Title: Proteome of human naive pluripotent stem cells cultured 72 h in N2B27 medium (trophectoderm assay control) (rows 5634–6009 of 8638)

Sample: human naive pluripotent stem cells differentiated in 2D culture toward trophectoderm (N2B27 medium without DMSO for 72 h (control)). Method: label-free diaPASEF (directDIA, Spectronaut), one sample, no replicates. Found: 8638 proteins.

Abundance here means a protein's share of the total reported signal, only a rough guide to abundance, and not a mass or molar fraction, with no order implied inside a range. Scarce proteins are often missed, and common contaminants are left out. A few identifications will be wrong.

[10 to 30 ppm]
Gene name	Protein id	Description
ABL1	P00519	Tyrosine-protein kinase ABL1
ACADSB	P45954	Short/branched chain specific acyl-CoA dehydrogenase, mitochondrial
ACSL6	Q9UKU0	Long-chain-fatty-acid--CoA ligase 6
ADAT3	Q96EY9	Probable inactive tRNA-specific adenosine deaminase-like protein 3
ADGRE5	P48960	Adhesion G protein-coupled receptor E5
AGPAT5	Q9NUQ2	1-acyl-sn-glycerol-3-phosphate acyltransferase epsilon
ALDH1A3	P47895	Retinaldehyde dehydrogenase 3
ALG12	Q9BV10	Dol-P-Man:Man(7)GlcNAc(2)-PP-Dol alpha-1,6-mannosyltransferase
ALKBH2	Q6NS38	DNA oxidative demethylase ALKBH2
AMD1	P17707	S-adenosylmethionine decarboxylase proenzyme
ANKMY2	Q8IV38	Ankyrin repeat and MYND domain-containing protein 2
ANKRD11	Q6UB99	Ankyrin repeat domain-containing protein 11
AP4M1	O00189	AP-4 complex subunit mu-1
APH1A	Q96BI3	Gamma-secretase subunit APH-1A
APOBEC3B	Q9UH17	DNA dC->dU-editing enzyme APOBEC-3B
ARFRP1	Q13795	ADP-ribosylation factor-related protein 1
ARPIN	Q7Z6K5	Arpin
ASAP2	O43150	Arf-GAP with SH3 domain, ANK repeat and PH domain-containing protein 2
ASB6	Q9NWX5	Ankyrin repeat and SOCS box protein 6
ATAD2	Q6PL18	ATPase family AAA domain-containing protein 2
ATP9A	O75110	Probable phospholipid-transporting ATPase IIA
B3GNT7	Q8NFL0	UDP-GlcNAc:betaGal beta-1,3-N-acetylglucosaminyltransferase 7
B4GALT7	Q9UBV7	Beta-1,4-galactosyltransferase 7
BANP	Q8N9N5	Protein BANP
BCL7A	Q4VC05	B-cell CLL/lymphoma 7 protein family member A
BMP2K	Q9NSY1	BMP-2-inducible protein kinase
BMPR2	Q13873	Bone morphogenetic protein receptor type-2
BRCA1	P38398	Breast cancer type 1 susceptibility protein
BRD7	Q9NPI1	Bromodomain-containing protein 7
BRF1	Q92994	Transcription factor IIIB 90 kDa subunit
BRPF3	Q9ULD4	Bromodomain and PHD finger-containing protein 3
C2CD2	Q9Y426	C2 domain-containing protein 2
C2orf69	Q8N8R5	Mitochondrial protein C2orf69
CA13	Q8N1Q1	Carbonic anhydrase 13
CACTIN	Q8WUQ7	Splicing factor Cactin
CARMIL2	Q6F5E8	Capping protein, Arp2/3 and myosin-I linker protein 2
CAVIN1	Q6NZI2	Caveolae-associated protein 1
CCDC80	Q76M96	Coiled-coil domain-containing protein 80
CCN1	O00622	CCN family member 1
CDK6	Q00534	Cyclin-dependent kinase 6
CEMIP2	Q9UHN6	Cell surface hyaluronidase CEMIP2
CENPS	Q8N2Z9	Centromere protein S
CEP57	Q86XR8	Centrosomal protein of 57 kDa
CERS6	Q6ZMG9	Ceramide synthase 6
CHCHD6	Q9BRQ6	MICOS complex subunit MIC25
CHKB	Q9Y259	Choline/ethanolamine kinase
CLCN6	P51797	H(+)/Cl(-) exchange transporter 6
COMMD10	Q9Y6G5	COMM domain-containing protein 10
COX16	Q9P0S2	Cytochrome c oxidase assembly protein COX16 homolog, mitochondrial
CR1L	Q2VPA4	Complement component receptor 1-like protein
CREB1	P16220	Cyclic AMP-responsive element-binding protein 1
CRY2	Q49AN0	Cryptochrome-2
CTIF	O43310	CBP80/20-dependent translation initiation factor
DDR1	Q08345	Epithelial discoidin domain-containing receptor 1
DDX19B	Q9UMR2	ATP-dependent RNA helicase DDX19B
DEPDC5	O75140	GATOR1 complex protein DEPDC5
DHRS11	Q6UWP2	Dehydrogenase/reductase SDR family member 11
DHRS13	Q6UX07	Dehydrogenase/reductase SDR family member 13
DMD	P11532	Dystrophin
DMXL2	Q8TDJ6	DmX-like protein 2
DNMBP	Q6XZF7	Dynamin-binding protein
DUSP14	O95147	Dual specificity protein phosphatase 14
DYNLT3	P51808	Dynein light chain Tctex-type 3
EAPP	Q56P03	E2F-associated phosphoprotein
EEF1AKMT2	Q5JPI9	EEF1A lysine methyltransferase 2
EEF1AKMT4/EEF1AKMT4-ECE2	P0DPD7	EEF1A lysine methyltransferase 4
EHD2	Q9NZN4	EH domain-containing protein 2
ELF2	Q15723	ETS-related transcription factor Elf-2
EML3	Q32P44	Echinoderm microtubule-associated protein-like 3
ENOSF1	Q7L5Y1	Mitochondrial enolase superfamily member 1
EPS15	P42566	Epidermal growth factor receptor substrate 15
EXD2	Q9NVH0	Exonuclease 3'-5' domain-containing protein 2
EXO1	Q9UQ84	Exonuclease 1
EXOC6B	Q9Y2D4	Exocyst complex component 6B
F3	P13726	Tissue factor
FAM186A	A6NE01	Protein FAM186A
FAM76B	Q5HYJ3	Protein FAM76B
FAM83G	A6ND36	Protein FAM83G
FAM91A1	Q658Y4	Protein FAM91A1
FBXO45	P0C2W1	F-box/SPRY domain-containing protein 1
FBXO6	Q9NRD1	F-box only protein 6
FEZ2	Q9UHY8	Fasciculation and elongation protein zeta-2
FKBP1B	P68106	Peptidyl-prolyl cis-trans isomerase FKBP1B
FMC1	Q96HJ9	Protein FMC1 homolog
GALNT1	Q10472	Polypeptide N-acetylgalactosaminyltransferase 1
GALT	P07902	Galactose-1-phosphate uridylyltransferase
GATAD1	Q8WUU5	GATA zinc finger domain-containing protein 1
GET1	O00258	Guided entry of tail-anchored proteins factor 1
GINS3	Q9BRX5	DNA replication complex GINS protein PSF3
GK	P32189	Glycerol kinase
GLTP	Q9NZD2	Glycolipid transfer protein
GMIP	Q9P107	GEM-interacting protein
GNB4	Q9HAV0	Guanine nucleotide-binding protein subunit beta-4
GPAM	Q9HCL2	Glycerol-3-phosphate acyltransferase 1, mitochondrial
GPATCH11	Q8N954	G patch domain-containing protein 11
GSTCD	Q8NEC7	Glutathione S-transferase C-terminal domain-containing protein
H3Y1/H3Y2	P0DPK2	Histone H3.Y
HACD2	Q6Y1H2	Very-long-chain (3R)-3-hydroxyacyl-CoA dehydratase 2
HDHD3	Q9BSH5	Haloacid dehalogenase-like hydrolase domain-containing protein 3
HEATR5B	Q9P2D3	HEAT repeat-containing protein 5B
HEXIM2	Q96MH2	Protein HEXIM2
HPS3	Q969F9	BLOC-2 complex member HPS3
ICE1	Q9Y2F5	Little elongation complex subunit 1
ICE2	Q659A1	Little elongation complex subunit 2
IFT56	A0AVF1	Intraflagellar transport protein 56
IGSF8	Q969P0	Immunoglobulin superfamily member 8
ING3	Q9NXR8	Inhibitor of growth protein 3
INPP4A	Q96PE3	Inositol polyphosphate-4-phosphatase type I A
ITGA9	Q13797	Integrin alpha-9
JMY	Q8N9B5	Junction-mediating and -regulatory protein
JUN	P05412	Transcription factor Jun
KAT14	Q9H8E8	Cysteine-rich protein 2-binding protein
KAT5	Q92993	Histone acetyltransferase KAT5
KIFAP3	Q92845	Kinesin-associated protein 3
KLHDC2	Q9Y2U9	Kelch domain-containing protein 2
KLHL12	Q53G59	Kelch-like protein 12
KLHL36	Q8N4N3	Kelch-like protein 36
LMO4	P61968	LIM domain transcription factor LMO4
LPGAT1	Q92604	Acyl-CoA:lysophosphatidylglycerol acyltransferase 1
LZTS3	O60299	Leucine zipper putative tumor suppressor 3
MAGI1	Q96QZ7	Membrane-associated guanylate kinase, WW and PDZ domain-containing protein 1
MAP1A	P78559	Microtubule-associated protein 1A
MAP4K3	Q8IVH8	Mitogen-activated protein kinase kinase kinase kinase 3
MAPKAPK5	Q8IW41	MAP kinase-activated protein kinase 5
MBOAT1	Q6ZNC8	Membrane-bound glycerophospholipid O-acyltransferase 1
MCRS1	Q96EZ8	Microspherule protein 1
MED13L	Q71F56	Mediator of RNA polymerase II transcription subunit 13-like
METTL15	A6NJ78	12S rRNA N(4)-cytidine methyltransferase METTL15
MFSD1	Q9H3U5	Lysosomal dipeptide transporter MFSD1
MPV17	P39210	Mitochondrial inner membrane protein Mpv17
MRPL30	Q8TCC3	Large ribosomal subunit protein uL30m
MRPL51	Q4U2R6	Large ribosomal subunit protein mL51
MRPS18C	Q9Y3D5	Small ribosomal subunit protein bS18m
MT-ND1	P03886	NADH-ubiquinone oxidoreductase chain 1
MTERF3	Q96E29	Transcription termination factor 3, mitochondrial
MYL6B	P14649	Myosin light chain 6B
MYO1D	O94832	Unconventional myosin-Id
MYO1G	B0I1T2	Unconventional myosin-Ig
NADSYN1	Q6IA69	Glutamine-dependent NAD(+) synthetase
NAT1	P18440	Arylamine N-acetyltransferase 1
NDN	Q99608	Necdin
NDUFAF1	Q9Y375	Complex I intermediate-associated protein 30, mitochondrial
NECTIN1	Q15223	Nectin-1
NEURL4	Q96JN8	Neuralized-like protein 4
NMNAT1	Q9HAN9	Nicotinamide/nicotinic acid mononucleotide adenylyltransferase 1
NMU	P48645	Neuromedin-U
NPW	Q8N729	Neuropeptide W
NXT1	Q9UKK6	NTF2-related export protein 1
OBI1	Q5W0B1	ORC ubiquitin ligase 1
OTUD5	Q96G74	OTU domain-containing protein 5
OXSM	Q9NWU1	3-oxoacyl-[acyl-carrier-protein] synthase, mitochondrial
PALLD	Q8WX93	Palladin
PASK	Q96RG2	PAS domain-containing serine/threonine-protein kinase
PCED1B	Q96HM7	PC-esterase domain-containing protein 1B
PCNT	O95613	Pericentrin
PCYOX1L	Q8NBM8	Prenylcysteine oxidase 1-like
PDK1	Q15118	[Pyruvate dehydrogenase (acetyl-transferring)] kinase isozyme 1, mitochondrial
PDLIM4	P50479	PDZ and LIM domain protein 4
PDP1	Q9P0J1	[Pyruvate dehydrogenase [acetyl-transferring]]-phosphatase 1, mitochondrial
PEG3	Q9GZU2	Paternally-expressed gene 3 protein
PHF2	O75151	Lysine-specific demethylase PHF2
PHKB	Q93100	Phosphorylase b kinase regulatory subunit beta
PLCD1	P51178	1-phosphatidylinositol 4,5-bisphosphate phosphodiesterase delta-1
PLCG2	P16885	1-phosphatidylinositol 4,5-bisphosphate phosphodiesterase gamma-2
PLPP6	Q8IY26	Polyisoprenoid diphosphate/phosphate phosphohydrolase PLPP6
PLXND1	Q9Y4D7	Plexin-D1
PNKD	Q8N490	Probable thioesterase PNKD
POGK	Q9P215	Pogo transposable element with KRAB domain
POGLUT2	Q6UW63	Protein O-glucosyltransferase 2
POLI	Q9UNA4	DNA polymerase iota
PPM1H	Q9ULR3	Protein phosphatase 1H
PPP3CA	Q08209	Protein phosphatase 3 catalytic subunit alpha
PRAF2	O60831	PRA1 family protein 2
PRMT9	Q6P2P2	Protein arginine N-methyltransferase 9
PROSER2	Q86WR7	Proline and serine-rich protein 2
PRPF18	Q99633	Pre-mRNA-splicing factor 18
PSMC3IP	Q9P2W1	Homologous-pairing protein 2 homolog
PSMD10	O75832	26S proteasome non-ATPase regulatory subunit 10
PTPN9	P43378	Tyrosine-protein phosphatase non-receptor type 9
PUS10	Q3MIT2	tRNA pseudouridine synthase Pus10
RABGAP1L	Q5R372	Rab GTPase-activating protein 1-like
RASA2	Q15283	Ras GTPase-activating protein 2
RASAL2	Q9UJF2	Ras GTPase-activating protein nGAP
RASSF8	Q8NHQ8	Ras association domain-containing protein 8
RB1CC1	Q8TDY2	RB1-inducible coiled-coil protein 1
REEP3	Q6NUK4	Receptor expression-enhancing protein 3
RELL1	Q8IUW5	RELT-like protein 1
RFWD3	Q6PCD5	E3 ubiquitin-protein ligase RFWD3
RIC8B	Q9NVN3	Chaperone Ric-8B
RMI1	Q9H9A7	RecQ-mediated genome instability protein 1
RPP14	O95059	Ribonuclease P protein subunit p14
RSRC1	Q96IZ7	Serine/Arginine-related protein 53
RUNDC1	Q96C34	RUN domain-containing protein 1
SALL1	Q9NSC2	Sal-like protein 1
SCNM1	Q9BWG6	Sodium channel modifier 1
SDF4	Q9BRK5	45 kDa calcium-binding protein
SDHD	O14521	Succinate dehydrogenase [ubiquinone] cytochrome b small subunit, mitochondrial
SENP8	Q96LD8	Sentrin-specific protease 8
SHOC2	Q9UQ13	Leucine-rich repeat protein SHOC-2
SIGMAR1	Q99720	Sigma non-opioid intracellular receptor 1
SKA1	Q96BD8	SKA complex subunit 1
SKP2	Q13309	S-phase kinase-associated protein 2
SLC17A5	Q9NRA2	Sialin
SLC25A36	Q96CQ1	Solute carrier family 25 member 36
SLC30A5	Q8TAD4	Proton-coupled zinc antiporter SLC30A5
SLC34A2	O95436	Sodium-dependent phosphate transport protein 2B
SLC52A2	Q9HAB3	Solute carrier family 52, riboflavin transporter, member 2
SNX11	Q9Y5W9	Sorting nexin-11
SPAST	Q9UBP0	Spastin
SPINDOC	Q9BUA3	Spindlin interactor and repressor of chromatin-binding protein
SPPL2A	Q8TCT8	Signal peptide peptidase-like 2A
SPRYD7	Q5W111	SPRY domain-containing protein 7
SSBP3	Q9BWW4	Single-stranded DNA-binding protein 3
STARD3NL	O95772	STARD3 N-terminal-like protein
STIM1	Q13586	Stromal interaction molecule 1
SUPT3H	O75486	Transcription initiation protein SPT3 homolog
SYNJ2	O15056	Synaptojanin-2
SYNRG	Q9UMZ2	Synergin gamma
TAF9B	Q9HBM6	Transcription initiation factor TFIID subunit 9B
TBC1D10A	Q9BXI6	TBC1 domain family member 10A
TCL1B	O95988	T-cell leukemia/lymphoma protein 1B
TEX264	Q9Y6I9	Testis-expressed protein 264
TGIF2	Q9GZN2	Homeobox protein TGIF2
TGM2	P21980	Protein-glutamine gamma-glutamyltransferase 2
TIAM1	Q13009	Rho guanine nucleotide exchange factor TIAM1
TM7SF3	Q9NS93	Transmembrane 7 superfamily member 3
TMEM120A	Q9BXJ8	Transmembrane protein 120A
TMEM128	Q5BJH2	Transmembrane protein 128
TMEM131	Q92545	Transmembrane protein 131
TMEM18	Q96B42	Transmembrane protein 18
TMEM186	Q96B77	Transmembrane protein 186
TMEM223	A0PJW6	Transmembrane protein 223
TMEM51	Q9NW97	Transmembrane protein 51
TMOD1	P28289	Tropomodulin-1
TMUB1	Q9BVT8	Transmembrane and ubiquitin-like domain-containing protein 1
TRAF6	Q9Y4K3	TNF receptor-associated factor 6
TRAPPC9	Q96Q05	Trafficking protein particle complex subunit 9
TRIM32	Q13049	E3 ubiquitin-protein ligase TRIM32
TRIQK	Q629K1	Triple QxxK/R motif-containing protein
TRIT1	Q9H3H1	tRNA dimethylallyltransferase
TRMT10A	Q8TBZ6	tRNA methyltransferase 10 homolog A
TSEN54	Q7Z6J9	tRNA-splicing endonuclease subunit Sen54
TTC14	Q96N46	Tetratricopeptide repeat protein 14
TTC17	Q96AE7	Tetratricopeptide repeat protein 17
TTC19	Q6DKK2	Tetratricopeptide repeat protein 19, mitochondrial
TTC31	Q49AM3	Tetratricopeptide repeat protein 31
UBE2H	P62256	Ubiquitin-conjugating enzyme E2 H
UBIAD1	Q9Y5Z9	UbiA prenyltransferase domain-containing protein 1
UBTD1	Q9HAC8	Ubiquitin domain-containing protein 1
UBXN6	Q9BZV1	UBX domain-containing protein 6
UCHL3	P15374	Ubiquitin carboxyl-terminal hydrolase isozyme L3
USE1	Q9NZ43	Vesicle transport protein USE1
USP33	Q8TEY7	Ubiquitin carboxyl-terminal hydrolase 33
USP42	Q9H9J4	Ubiquitin carboxyl-terminal hydrolase 42
UTP23	Q9BRU9	rRNA-processing protein UTP23 homolog
UXS1	Q8NBZ7	UDP-glucuronic acid decarboxylase 1
VMA22	Q96NT0	Vacuolar ATPase assembly protein VMA22
VTI1A	Q96AJ9	Vesicle transport through interaction with t-SNAREs homolog 1A
WDCP	Q9H6R7	WD repeat and coiled-coil-containing protein
WDR13	Q9H1Z4	WD repeat-containing protein 13
WDR47	O94967	WD repeat-containing protein 47
WDR76	Q9H967	WD repeat-containing protein 76
WDR83	Q9BRX9	WD repeat domain-containing protein 83
WDSUB1	Q8N9V3	WD repeat, SAM and U-box domain-containing protein 1
WNK3	Q9BYP7	Serine/threonine-protein kinase WNK3
WWP2	O00308	NEDD4-like E3 ubiquitin-protein ligase WWP2
XPR1	Q9UBH6	Solute carrier family 53 member 1
YBX2	Q9Y2T7	Y-box-binding protein 2
YEATS2	Q9ULM3	YEATS domain-containing protein 2
YOD1	Q5VVQ6	Ubiquitin thioesterase OTU1
ZBTB33	Q86T24	Transcriptional regulator Kaiso
ZCCHC17	Q9NP64	Zinc finger CCHC domain-containing protein 17
ZDHHC17	Q8IUH5	Palmitoyltransferase ZDHHC17
ZDHHC5	Q9C0B5	Palmitoyltransferase ZDHHC5
ZFAND5	O76080	AN1-type zinc finger protein 5
ZNF100	Q8IYN0	Zinc finger protein 100
ZNF136	P52737	Zinc finger protein 136
ZNF273	Q14593	Zinc finger protein 273
ZNF362	Q5T0B9	Zinc finger protein 362
ZNF48	Q96MX3	Zinc finger protein 48
ZNF492	Q9P255	Zinc finger protein 492
ZNF581	Q9P0T4	Zinc finger protein 581
ZNF675	Q8TD23	Zinc finger protein 675
ZNF676	Q8N7Q3	Zinc finger protein 676
ZNFX1	Q9P2E3	NFX1-type zinc finger-containing protein 1
ZZEF1	O43149	Zinc finger ZZ-type and EF-hand domain-containing protein 1

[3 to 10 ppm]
Gene name	Accession	Protein
ABCD1	P33897	ATP-binding cassette sub-family D member 1
AKAP10	O43572	A-kinase anchor protein 10, mitochondrial
AMT	P48728	Aminomethyltransferase, mitochondrial
ANKRD54	Q6NXT1	Ankyrin repeat domain-containing protein 54
AP4E1	Q9UPM8	AP-4 complex subunit epsilon-1
ARHGAP19	Q14CB8	Rho GTPase-activating protein 19
ARHGDIB	P52566	Rho GDP-dissociation inhibitor 2
CASTOR1	Q8WTX7	Cytosolic arginine sensor for mTORC1 subunit 1
CBR4	Q8N4T8	3-oxoacyl-[acyl-carrier-protein] reductase
CDK18	Q07002	Cyclin-dependent kinase 18
CENPU	Q71F23	Centromere protein U
CEP78	Q5JTW2	Centrosomal protein of 78 kDa
CHURC1	Q8WUH1	Protein Churchill
CLN8	Q9UBY8	Protein CLN8
CRAMP1	Q96RY5	Protein cramped-like
DCP1B	Q8IZD4	mRNA-decapping enzyme 1B
DIAPH2	O60879	Protein diaphanous homolog 2
DMAC2	Q9NW81	Distal membrane-arm assembly complex protein 2
DPY19L4	Q7Z388	Probable C-mannosyltransferase DPY19L4
EFR3A	Q14156	Protein EFR3 homolog A
EPC2	Q52LR7	Enhancer of polycomb homolog 2
ESRRA	P11474	Steroid hormone receptor ERR1
EXTL2	Q9UBQ6	Exostosin-like 2
FRA10AC1	Q70Z53	Protein FRA10AC1
GCAT	O75600	2-amino-3-ketobutyrate coenzyme A ligase, mitochondrial
GINS4	Q9BRT9	DNA replication complex GINS protein SLD5
ILRUN	Q9H6K1	Protein ILRUN
INAVA	Q3KP66	Innate immunity activator protein
ING4	Q9UNL4	Inhibitor of growth protein 4
INPP5A	Q14642	Inositol polyphosphate-5-phosphatase A
KANSL1	Q7Z3B3	KAT8 regulatory NSL complex subunit 1
KIF28P	B7ZC32	Kinesin-like protein KIF28P
LMTK2	Q8IWU2	Serine/threonine-protein kinase LMTK2
LRP6	O75581	Low-density lipoprotein receptor-related protein 6
MADD	Q8WXG6	MAP kinase-activating death domain protein
MAP3K20	Q9NYL2	Mitogen-activated protein kinase kinase kinase 20
MAP4K5	Q9Y4K4	Mitogen-activated protein kinase kinase kinase kinase 5
MICU1	Q9BPX6	Calcium uptake protein 1, mitochondrial
MIIP	Q5JXC2	Migration and invasion-inhibitory protein
MOSPD1	Q9UJG1	Motile sperm domain-containing protein 1
MRTFA	Q969V6	Myocardin-related transcription factor A
MTFR1	Q15390	Mitochondrial fission regulator 1
MTMR10	Q9NXD2	Myotubularin-related protein 10
MYO9A	B2RTY4	Unconventional myosin-IXa
NAA40	Q86UY6	N-alpha-acetyltransferase 40
NNAT	Q16517	Neuronatin
NT5C3A	Q9H0P0	Cytosolic 5'-nucleotidase 3A
OGFOD2	Q6N063	2-oxoglutarate and iron-dependent oxygenase domain-containing protein 2
OPLAH	O14841	5-oxoprolinase
ORMDL2	Q53FV1	ORM1-like protein 2
PCSK9	Q8NBP7	Proprotein convertase subtilisin/kexin type 9
PHYH	O14832	Phytanoyl-CoA dioxygenase, peroxisomal
PIAS1	O75925	E3 SUMO-protein ligase PIAS1
PICK1	Q9NRD5	PRKCA-binding protein
PLEKHA6	Q9Y2H5	Pleckstrin homology domain-containing family A member 6
POMGNT2	Q8NAT1	Protein O-linked-mannose beta-1,4-N-acetylglucosaminyltransferase 2
POMK	Q9H5K3	Protein O-mannose kinase
PTPRU	Q92729	Receptor-type tyrosine-protein phosphatase U
PYCR3	Q53H96	Pyrroline-5-carboxylate reductase 3
Q6ZSR9	Q6ZSR9	Uncharacterized protein FLJ45252
R3HCC1	Q9Y3T6	R3H and coiled-coil domain-containing protein 1
RAB17	Q9H0T7	Ras-related protein Rab-17
RAD51B	O15315	DNA repair protein RAD51 homolog 2
RAD51C	O43502	DNA repair protein RAD51 homolog 3
RNF167	Q9H6Y7	E3 ubiquitin-protein ligase RNF167
RSBN1L	Q6PCB5	Lysine-specific demethylase RSBN1L
SAC3D1	A6NKF1	SAC3 domain-containing protein 1
SLC25A32	Q9H2D1	Solute carrier family 25 member 32
SLC43A2	Q8N370	Large neutral amino acids transporter small subunit 4
STARD3	Q14849	StAR-related lipid transfer protein 3
SUN2	Q9UH99	SUN domain-containing protein 2
SVIL	O95425	Supervillin
TBC1D7	Q9P0N9	TBC1 domain family member 7
TMEM177	Q53S58	Transmembrane protein 177
TNFRSF12A	Q9NP84	Tumor necrosis factor receptor superfamily member 12A
TRAPPC2/TRAPPC2B	P0DI81	Trafficking protein particle complex subunit 2
TRUB2	O95900	Pseudouridylate synthase TRUB2, mitochondrial
TXNDC15	Q96J42	Thioredoxin domain-containing protein 15
UIMC1	Q96RL1	BRCA1-A complex subunit RAP80
UTY	O14607	Histone demethylase UTY
VEZT	Q9HBM0	Vezatin
WIPI1	Q5MNZ9	WD repeat domain phosphoinositide-interacting protein 1
ZC3HAV1L	Q96H79	Zinc finger CCCH-type antiviral protein 1-like
ZFP62	Q8NB50	Zinc finger protein 62 homolog
ZGRF1	Q86YA3	5'-3' DNA helicase ZGRF1
ZNF185	O15231	Zinc finger protein 185
ZNF518A	Q6AHZ1	Zinc finger protein 518A
ZNF579	Q8NAF0	Zinc finger protein 579
ZNF71	Q9NQZ8	Endothelial zinc finger protein induced by tumor necrosis factor alpha
ZNF850	A8MQ14	Zinc finger protein 850